**Putative Serine/arginine-rich splicing factor 3 (APZ42_027885) in Daphnia magna [A0A164QZJ7]**

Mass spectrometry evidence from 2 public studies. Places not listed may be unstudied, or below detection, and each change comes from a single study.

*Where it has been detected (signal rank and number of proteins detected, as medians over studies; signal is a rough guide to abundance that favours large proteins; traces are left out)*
  whole body: #2100 of 4400 (1 study)
  whole organism: #1600 of 2300 (1 study)
  gut: #3000 of 5000 (1 study)